## mle (Dosage compensation regulator mle), Drosophila melanogaster [P24785]

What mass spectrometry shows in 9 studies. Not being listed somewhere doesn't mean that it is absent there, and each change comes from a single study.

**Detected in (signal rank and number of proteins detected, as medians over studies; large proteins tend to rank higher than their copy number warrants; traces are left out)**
  S2R+ cells — #1200 of 4200 (1 study)
  testis — #1600 of 5700 (1 study)
  prepupa — #2000 of 6900 (1 study)
  head — #2800 of 5800 (2 studies, 2400 to 3100)
  larva — #2900 of 5100 (2 studies, 2700 to 3100)

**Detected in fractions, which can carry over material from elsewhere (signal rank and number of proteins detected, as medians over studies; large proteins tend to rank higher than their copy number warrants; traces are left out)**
  Kc167 cells, nucleus — #810 of 3600 (1 study)

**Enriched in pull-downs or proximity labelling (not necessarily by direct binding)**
  immunoprecipitates from synaptosome preparations of adult Drosophila melanogaster heads | anti-BRP immunoprecipitation vs IgG control | 7.1-fold (n=4)
  nucleic acid affinity pull-downs from lysates of Drosophila melanogaster S2 cells | poly(I:C) vs poly(C) | 3.6-fold (n=4)
  nucleic acid affinity pull-downs from lysates of Drosophila melanogaster S2 cells | poly(A:U) vs poly(U) | 8.3-fold (n=3)